## LIN-65L (lin-65) in Caenorhabditis elegans

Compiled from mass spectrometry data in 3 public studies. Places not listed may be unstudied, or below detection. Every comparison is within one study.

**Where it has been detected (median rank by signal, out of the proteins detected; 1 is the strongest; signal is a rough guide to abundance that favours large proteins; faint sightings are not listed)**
• young adult [#2800 of 5400 (1 study)]
• whole animal [#3400 of 6000 (1 study)]
• whole organism [#3700 of 5300 (1 study)]